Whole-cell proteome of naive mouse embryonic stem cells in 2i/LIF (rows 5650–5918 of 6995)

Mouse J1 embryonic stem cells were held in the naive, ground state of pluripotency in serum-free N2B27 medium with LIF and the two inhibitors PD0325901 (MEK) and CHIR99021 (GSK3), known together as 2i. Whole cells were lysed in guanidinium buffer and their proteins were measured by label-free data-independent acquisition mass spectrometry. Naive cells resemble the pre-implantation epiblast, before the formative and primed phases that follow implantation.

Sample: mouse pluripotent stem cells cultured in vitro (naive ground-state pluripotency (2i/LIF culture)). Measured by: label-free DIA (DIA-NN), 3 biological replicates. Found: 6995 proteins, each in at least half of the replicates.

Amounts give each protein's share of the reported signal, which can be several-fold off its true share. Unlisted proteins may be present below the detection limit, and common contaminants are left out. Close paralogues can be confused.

rank	gene	description	amount (ppm)	seen in
5650	Atg2a	Autophagy-related protein 2 homolog A	5.8	3/3
5651	Med16	Mediator of RNA polymerase II transcription subunit 16	5.8	3/3
5652	Mbnl2	Muscleblind-like protein 2	5.8	3/3
5653	Q91WD4	UPF0415 protein C7orf25 homolog	5.8	3/3
5654	Dcxr	L-xylulose reductase	5.8	3/3
5655	Supt7l	STAGA complex 65 subunit gamma	5.8	3/3
5656	Mfge8	Lactadherin	5.8	3/3
5657	Usp54	Ubiquitin carboxyl-terminal hydrolase 54	5.8	3/3
5658	Rab34	Ras-related protein Rab-34	5.8	3/3
5659	Mus81	Structure-specific endonuclease subunit MUS81	5.8	3/3
5660	Tbc1d24	TBC1 domain family member 24	5.8	3/3
5661	Mysm1	Deubiquitinase MYSM1	5.8	3/3
5662	Rab2b	Ras-related protein Rab-2B	5.8	3/3
5663	Mrm2	rRNA methyltransferase 2, mitochondrial	5.8	3/3
5664	Arhgef11	Rho guanine nucleotide exchange factor (GEF) 11	5.8	3/3
5665	Alkbh7	Alpha-ketoglutarate-dependent dioxygenase alkB homolog 7, mitochondrial	5.8	3/3
5666	Rab11fip5	Rab11 family-interacting protein 5	5.8	3/3
5667	Prodh	Proline dehydrogenase 1, mitochondrial	5.8	3/3
5668	Znf260	Zinc finger protein 260	5.7	3/3
5669	Lrrc42	Leucine-rich repeat-containing protein 42	5.7	3/3
5670	Foxn3	Forkhead box protein N3	5.7	3/3
5671	Kdm1b	Lysine-specific histone demethylase 1B	5.7	3/3
5672	Pot1	Protection of telomeres protein 1	5.7	3/3
5673	Ypel5	Protein yippee-like 5	5.7	3/3
5674	Stat5b	Signal transducer and activator of transcription 5B	5.7	3/3
5675	Stxbp4	Syntaxin-binding protein 4	5.7	2/3
5676	Ptgfrn	Prostaglandin F2 receptor negative regulator	5.7	3/3
5677	Camk2b	Calcium/calmodulin-dependent protein kinase type II subunit beta	5.7	3/3
5678	Atat1	Alpha-tubulin N-acetyltransferase 1	5.7	3/3
5679	Ccdc14	Coiled-coil domain-containing protein 14	5.7	3/3
5680	Hsd17b8	(3R)-3-hydroxyacyl-CoA dehydrogenase	5.7	3/3
5681	Pex16	Peroxisomal membrane protein PEX16	5.7	3/3
5682	Aplp2	Amyloid beta precursor like protein 2	5.7	3/3
5683	Ttc14	Tetratricopeptide repeat protein 14	5.7	3/3
5684	Bcs1l	Mitochondrial chaperone BCS1	5.7	3/3
5685	Agpat3	1-acyl-sn-glycerol-3-phosphate acyltransferase gamma	5.7	3/3
5686	Wdr11	WD repeat-containing protein 11	5.7	3/3
5687	Ano6	Anoctamin-6	5.7	3/3
5688	Tesk2	Dual specificity testis-specific protein kinase 2	5.7	3/3
5689	Ercc1	DNA excision repair protein ERCC-1	5.7	3/3
5690	Crtc2	CREB-regulated transcription coactivator 2	5.7	3/3
5691	Mex3d	RNA-binding protein MEX3D	5.7	3/3
5692	Gstt3	Glutathione S-transferase theta-3	5.7	3/3
5693	Ciao2a	Cytosolic iron-sulfur assembly component 2A	5.7	3/3
5694	Cep70	Centrosomal protein of 70 kDa	5.6	3/3
5695	Cacul1	CDK2-associated and cullin domain-containing protein 1	5.6	3/3
5696	Fstl1	Follistatin-related protein 1	5.6	3/3
5697	Ttc12	Tetratricopeptide repeat protein 12	5.6	3/3
5698	Sord	Sorbitol dehydrogenase	5.6	3/3
5699	Cep164	Centrosomal protein of 164 kDa	5.6	3/3
5700	Kctd1	BTB/POZ domain-containing protein KCTD1	5.6	3/3
5701	Slc38a2	Sodium-coupled neutral amino acid symporter 2	5.6	3/3
5702	Kif3b	Kinesin-like protein KIF3B	5.6	3/3
5703	Slc6a8	Sodium- and chloride-dependent creatine transporter 1	5.6	3/3
5704	Ank2	Ankyrin-2	5.6	3/3
5705	Adprm	Manganese-dependent ADP-ribose/CDP-alcohol diphosphatase	5.6	3/3
5706	Wrn	Bifunctional 3'-5' exonuclease/ATP-dependent helicase WRN	5.6	3/3
5707	Taf3	Transcription initiation factor TFIID subunit 3	5.6	3/3
5708	Itfg2	KICSTOR complex protein ITFG2	5.6	3/3
5709	Ift172	Intraflagellar transport protein 172 homolog	5.6	3/3
5710	Cdpf1	Cysteine-rich DPF motif domain-containing protein 1	5.6	3/3
5711	Prex1	Phosphatidylinositol 3,4,5-trisphosphate-dependent Rac exchanger 1 protein	5.6	3/3
5712	Taok3	Serine/threonine-protein kinase TAO3	5.6	3/3
5713	Gm14406	Predicted gene 14406	5.5	3/3
5714	Exog	Nuclease EXOG, mitochondrial	5.5	3/3
5715	Ccny	Cyclin-Y	5.5	3/3
5716	Med6	Mediator of RNA polymerase II transcription subunit 6	5.5	3/3
5717	Abhd14b	Putative protein-lysine deacylase ABHD14B	5.5	3/3
5718	Clk1	Dual specificity protein kinase CLK1	5.5	3/3
5719	Ncdn	Neurochondrin	5.5	3/3
5720	Ino80c	INO80 complex subunit C	5.5	3/3
5721	Dgkz	Diacylglycerol kinase zeta	5.5	3/3
5722	Naa11	N-alpha-acetyltransferase 11	5.5	3/3
5723	Xiap	E3 ubiquitin-protein ligase XIAP	5.5	3/3
5724	Rnaseh1	Ribonuclease H1	5.5	3/3
5725	Chkb	Choline/ethanolamine kinase	5.5	3/3
5726	Mbd4	Methyl-CpG-binding domain protein 4	5.5	3/3
5727	Dbf4	Protein DBF4 homolog A	5.5	3/3
5728	Tmem126a	Transmembrane protein 126A	5.5	3/3
5729	Six4	Homeobox protein SIX4	5.5	3/3
5730	Slain1	SLAIN motif-containing protein 1	5.5	3/3
5731	Stx6	Syntaxin-6	5.5	3/3
5732	Fbxo6	F-box only protein 6	5.5	3/3
5733	Tcirg1	V-type proton ATPase subunit a	5.5	3/3
5734	Shroom3	Protein Shroom3	5.5	3/3
5735	Ntaq1	Protein N-terminal glutamine amidohydrolase	5.5	3/3
5736	Tbc1d5	TBC1 domain family member 5	5.5	3/3
5737	Prickle1	Prickle-like protein 1	5.4	2/3
5738	Cyp4f3	Cytochrome P450 4F3	5.4	3/3
5739	Dtx3	Probable E3 ubiquitin-protein ligase DTX3	5.4	3/3
5740	Osbpl7	Oxysterol-binding protein	5.4	3/3
5741	Erf	ETS domain-containing transcription factor ERF	5.4	3/3
5742	Blzf1	Golgin-45	5.4	3/3
5743	Uqcc1	Ubiquinol-cytochrome c reductase complex assembly factor 1	5.4	3/3
5744	Prdm15	PR domain zinc finger protein 15	5.4	3/3
5745	Fam177a1	Protein FAM177A1	5.4	3/3
5746	Ift80	Intraflagellar transport protein 80 homolog	5.4	3/3
5747	Gjc1	Gap junction gamma-1 protein	5.4	3/3
5748	Plcd3	1-phosphatidylinositol 4,5-bisphosphate phosphodiesterase delta-3	5.4	3/3
5749	Dtnb	Dystrobrevin beta	5.4	3/3
5750	Ing1	Inhibitor of growth protein 1	5.4	3/3
5751	Krit1	Krev interaction trapped protein 1	5.4	3/3
5752	Vamp7	Vesicle-associated membrane protein 7	5.4	3/3
5753	Ghdc	GH3 domain-containing protein	5.4	3/3
5754	Ptprk	Receptor-type tyrosine-protein phosphatase kappa	5.4	3/3
5755	Limd2	LIM domain-containing protein 2	5.4	3/3
5756	Lrrc20	Leucine-rich repeat-containing protein 20	5.4	3/3
5757	Crabp2	Cellular retinoic acid-binding protein 2	5.3	3/3
5758	Magi1	Membrane-associated guanylate kinase, WW and PDZ domain-containing protein 1	5.3	3/3
5759	Cd47	Leukocyte surface antigen CD47	5.3	3/3
5760	Rmdn1	Regulator of microtubule dynamics protein 1	5.3	3/3
5761	Znf24	Zinc finger protein 24	5.3	3/3
5762	Lpin1	Phosphatidate phosphatase LPIN1	5.3	3/3
5763	Anxa3	Annexin A3	5.3	3/3
5764	Siah1a/Siah1b	E3 ubiquitin-protein ligase SIAH1A	5.3	3/3
5765	Kank3	KN motif and ankyrin repeat domain-containing protein 3	5.3	3/3
5766	Dcaf17	DDB1- and CUL4-associated factor 17	5.3	3/3
5767	Cul7	Cullin-7	5.3	3/3
5768	Nt5e	5'-nucleotidase	5.3	3/3
5769	Ggt1	Glutathione hydrolase 1 proenzyme	5.3	3/3
5770	Notch1	Neurogenic locus notch homolog protein 1	5.3	3/3
5771	Tdg	G/T mismatch-specific thymine DNA glycosylase	5.3	3/3
5772	Mks1	Tectonic-like complex member MKS1	5.3	3/3
5773	Cgnl1	Cingulin-like protein 1	5.3	3/3
5774	H3-5	Histone H3.3C	5.3	2/3
5775	Zyx	Zyxin	5.3	3/3
5776	Ptprj	Receptor-type tyrosine-protein phosphatase eta	5.3	3/3
5777	Bckdk	Branched-chain alpha-ketoacid dehydrogenase kinase	5.3	3/3
5778	Rpp14	Ribonuclease P protein subunit p14	5.3	3/3
5779	Foxred1	FAD-dependent oxidoreductase domain-containing protein 1	5.3	3/3
5780	Ift74	Intraflagellar transport protein 74 homolog	5.3	3/3
5781	Bcar1	Breast cancer anti-estrogen resistance protein 1	5.3	3/3
5782	Sptbn2	Spectrin beta chain	5.3	3/3
5783	Sdc4	Syndecan-4	5.3	3/3
5784	Sncg	Gamma-synuclein	5.3	3/3
5785	Epc1	Enhancer of polycomb homolog 1	5.2	3/3
5786	Pdp2	[Pyruvate dehydrogenase [acetyl-transferring]]-phosphatase 2, mitochondrial	5.2	3/3
5787	Ccdc146	Coiled-coil domain-containing protein 146	5.2	3/3
5788	Ripk2	Receptor-interacting serine/threonine-protein kinase 2	5.2	3/3
5789	Hip1r	Huntingtin-interacting protein 1-related protein	5.2	3/3
5790	Inpp5b	Type II inositol 1,4,5-trisphosphate 5-phosphatase	5.2	3/3
5791	Mplkip	M-phase-specific PLK1-interacting protein	5.2	3/3
5792	Lrif1	Ligand-dependent nuclear receptor-interacting factor 1	5.2	3/3
5793	Cybc1	Cytochrome b-245 chaperone 1	5.2	3/3
5794	Trdmt1	tRNA (cytosine(38)-C(5))-methyltransferase	5.2	3/3
5795	Prcp	Lysosomal Pro-X carboxypeptidase	5.2	3/3
5796	Rad54b	DNA repair and recombination protein RAD54B	5.2	3/3
5797	Gm6133	60S ribosomal protein L17	5.2	3/3
5798	Appbp2	Amyloid protein-binding protein 2	5.2	3/3
5799	Zbtb21	Zinc finger and BTB domain-containing 21	5.2	3/3
5800	Myl6b	Myosin light chain 6B	5.2	3/3
5801	Znf638	Zinc finger protein 638	5.2	3/3
5802	Rmi2	RecQ-mediated genome instability protein 2	5.2	3/3
5803	Znf668	Zinc finger protein 668	5.2	3/3
5804	Arsa	Arylsulfatase A	5.2	3/3
5805	Prune2	Protein prune homolog 2	5.2	3/3
5806	Sass6	Spindle assembly abnormal protein 6 homolog	5.2	3/3
5807	Gpatch2	G patch domain-containing protein 2	5.2	3/3
5808	Brms1	Breast cancer metastasis-suppressor 1 homolog	5.2	3/3
5809	Zfp407	Zinc finger protein 407	5.1	3/3
5810	Dnah17	Dynein axonemal heavy chain 17	5.1	2/3
5811	Cers5	Ceramide synthase 5	5.1	2/3
5812	Lin37	Protein lin-37 homolog	5.1	3/3
5813	Prdm10	PR domain zinc finger protein 10	5.1	3/3
5814	Cep76	Centrosomal protein of 76 kDa	5.1	3/3
5815	Atg14	Beclin 1-associated autophagy-related key regulator	5.1	3/3
5816	Tdrp	Testis development-related protein	5.1	3/3
5817	Entpd6	Ectonucleoside triphosphate diphosphohydrolase 6	5.1	3/3
5818	Mzt1	Mitotic-spindle organizing protein 1	5.1	3/3
5819	Vmp1	Vacuole membrane protein 1	5.1	3/3
5820	Tasor2	Protein TASOR 2	5.1	3/3
5821	Tenm3	Teneurin-3	5.1	3/3
5822	Myo9a	Unconventional myosin-IXa	5.1	3/3
5823	Dusp3	Dual specificity protein phosphatase 3	5.1	3/3
5824	Mbtps1	Membrane-bound transcription factor site-1 protease	5.1	3/3
5825	Alms1	Centrosome-associated protein ALMS1	5.1	3/3
5826	Zcchc17	Zinc finger CCHC domain-containing protein 17	5.1	3/3
5827	Dpp9	Dipeptidyl peptidase 9	5.1	3/3
5828	Dhx34	Probable ATP-dependent RNA helicase DHX34	5.1	3/3
5829	Ccnyl1	Cyclin-Y-like protein 1	5.1	3/3
5830	Bcar3	Breast cancer anti-estrogen resistance protein 3 homolog	5.1	3/3
5831	U2af1l4	Splicing factor U2AF 26 kDa subunit	5.1	3/3
5832	Chd6	Chromodomain-helicase-DNA-binding protein 6	5.1	3/3
5833	Slc35b2	Adenosine 3'-phospho 5'-phosphosulfate transporter 1	5	3/3
5834	Stk39	STE20/SPS1-related proline-alanine-rich protein kinase	5	3/3
5835	Wrap53	Telomerase Cajal body protein 1	5	3/3
5836	Faap24	Fanconi anemia core complex-associated protein 24	5	3/3
5837	Wdr20	WD repeat-containing protein 20	5	3/3
5838	Lamb1	Laminin subunit beta-1	5	3/3
5839	Sorbs1	Sorbin and SH3 domain-containing protein 1	5	3/3
5840	Ripor1	Rho family-interacting cell polarization regulator 1	5	2/3
5841	Mcee	Methylmalonyl-CoA epimerase, mitochondrial	5	3/3
5842	Gpr108	Protein GPR108	5	3/3
5843	Trpm7	Transient receptor potential cation channel subfamily M member 7	5	3/3
5844	Gen1	Flap endonuclease GEN homolog 1	5	3/3
5845	Lgr4	Leucine-rich repeat-containing G-protein coupled receptor 4	5	3/3
5846	Stag3	Cohesin subunit SA-3	5	3/3
5847	Med11	Mediator of RNA polymerase II transcription subunit 11	5	3/3
5848	Cenpi	Centromere protein I	5	3/3
5849	Ankrd27	Ankyrin repeat domain-containing protein 27	5	3/3
5850	Ift46	Intraflagellar transport protein 46 homolog	5	2/3
5851	Polr3h	DNA-directed RNA polymerase III subunit RPC8	5	3/3
5852	Trmt13	tRNA:m(4)X modification enzyme TRM13 homolog	4.9	3/3
5853	Rac3	Ras-related C3 botulinum toxin substrate 3	4.9	3/3
5854	Dmxl1	DmX-like protein 1	4.9	3/3
5855	Sufu	Suppressor of fused homolog	4.9	3/3
5856	Znf654	Zinc finger protein 654	4.9	3/3
5857	Acox1	Peroxisomal acyl-coenzyme A oxidase 1	4.9	3/3
5858	Ankrd46	Ankyrin repeat domain-containing protein 46	4.9	3/3
5859	Trpc2	Short transient receptor potential channel 2	4.9	3/3
5860	Cep104	Centrosomal protein of 104 kDa	4.9	3/3
5861	Cnp	2',3'-cyclic-nucleotide 3'-phosphodiesterase	4.9	3/3
5862	Gstcd	Glutathione S-transferase C-terminal domain-containing protein	4.9	3/3
5863	Tsc1	Hamartin	4.9	3/3
5864	Dguok	Deoxyguanosine kinase, mitochondrial	4.9	3/3
5865	Zfp37	Zinc finger protein 37	4.9	2/3
5866	Mocs2	Molybdopterin synthase sulfur carrier subunit	4.9	3/3
5867	Supt3	SPT3, SAGA and STAGA complex component	4.9	3/3
5868	Wwox	WW domain-containing oxidoreductase	4.9	3/3
5869	Atf7	Cyclic AMP-dependent transcription factor ATF-7	4.9	3/3
5870	R3hcc1l	Coiled-coil domain-containing protein R3HCC1L	4.9	3/3
5871	Iqsec1	IQ motif and SEC7 domain-containing protein 1	4.8	3/3
5872	Scrn3	Secernin-3	4.8	3/3
5873	Depdc5	GATOR1 complex protein DEPDC5	4.8	3/3
5874	Coro2b	Coronin-2B	4.8	3/3
5875	Gulp1	PTB domain-containing engulfment adapter protein 1	4.8	3/3
5876	Sapcd2	Suppressor APC domain-containing protein 2	4.8	3/3
5877	Ndel1	Nuclear distribution protein nudE-like 1	4.8	3/3
5878	Poc5	Centrosomal protein POC5	4.8	3/3
5879	Ube3b	Ubiquitin-protein ligase E3B	4.8	3/3
5880	Bcl2l13	Bcl-2-like protein 13	4.8	3/3
5881	Rai1	Retinoic acid-induced protein 1	4.8	3/3
5882	Padi4	Protein-arginine deiminase type-4	4.8	3/3
5883	Sgtb	Small glutamine-rich tetratricopeptide repeat-containing protein beta	4.8	3/3
5884	Mau2	MAU2 chromatid cohesion factor homolog	4.8	3/3
5885	Foxj3	Forkhead box protein J3	4.8	3/3
5886	Rps6ka5	Ribosomal protein S6 kinase alpha-5	4.8	3/3
5887	D2hgdh	D-2-hydroxyglutarate dehydrogenase, mitochondrial	4.8	3/3
5888	R3hdm2	R3H domain-containing protein 2	4.8	3/3
5889	Gosr2	Golgi SNAP receptor complex member 2	4.8	3/3
5890	Snta1	Alpha-1-syntrophin	4.8	3/3
5891	Syce2	Synaptonemal complex central element protein 2	4.8	3/3
5892	Nanog	Homeobox protein NANOG	4.8	3/3
5893	Pcmtd2	Protein-L-isoaspartate O-methyltransferase domain-containing protein 2	4.8	3/3
5894	Cog8	Conserved oligomeric Golgi complex subunit 8	4.8	3/3
5895	Dhrs13	Dehydrogenase/reductase SDR family member 13	4.8	3/3
5896	Zcchc9	Zinc finger CCHC domain-containing protein 9	4.8	3/3
5897	Arhgap19	Rho GTPase-activating protein 19	4.8	3/3
5898	Zrsr2	U2 small nuclear ribonucleoprotein auxiliary factor 35 kDa subunit-related protein 2	4.8	3/3
5899	Wdr45	WD repeat domain phosphoinositide-interacting protein 4	4.7	3/3
5900	Mcl1	Induced myeloid leukemia cell differentiation protein Mcl-1 homolog	4.7	3/3
5901	Fyco1	FYVE and coiled-coil domain-containing protein 1	4.7	3/3
5902	Oxsm	3-oxoacyl-[acyl-carrier-protein] synthase, mitochondrial	4.7	3/3
5903	Otulin	Ubiquitin thioesterase otulin	4.7	3/3
5904	Ift140	Intraflagellar transport protein 140 homolog	4.7	3/3
5905	Zcchc2	Zinc finger CCHC domain-containing protein 2	4.7	3/3
5906	Sh3pxd2a	SH3 and PX domain-containing protein 2A	4.7	3/3
5907	Lsm11	U7 snRNA-associated Sm-like protein LSm11	4.7	3/3
5908	Ankrd26	Ankyrin repeat domain-containing protein 26	4.7	3/3
5909	Clcc1	Chloride channel CLIC-like protein 1	4.7	3/3
5910	Mpnd	MPN domain-containing protein	4.7	3/3
5911	Gstt1	Glutathione S-transferase theta-1	4.7	3/3
5912	Gja1	Gap junction alpha-1 protein	4.7	3/3
5913	Pknox1	Homeobox protein PKNOX1	4.7	3/3
5914	E2f6	Transcription factor E2F6	4.7	3/3
5915	Slc20a2	Sodium-dependent phosphate transporter 2	4.7	3/3
5916	Gpat4	Glycerol-3-phosphate acyltransferase 4	4.7	3/3
5917	Tle1	Transducin-like enhancer protein 1	4.7	3/3
5918	Endog	Endonuclease G, mitochondrial	4.7	3/3